Xenopus tropicalis Sjogren syndrome antigen B (ssb) [Q6NY13]

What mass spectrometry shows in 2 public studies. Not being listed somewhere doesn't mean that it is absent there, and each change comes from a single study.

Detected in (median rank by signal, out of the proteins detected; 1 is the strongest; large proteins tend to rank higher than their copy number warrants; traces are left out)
• embryo; no. 390 of 1900 (1 study)
• toe tip; no. 1100 of 2300 (1 study)
• toe tip with claw; no. 1200 of 2100 (1 study)
• back skin; no. 1400 of 2100 (1 study)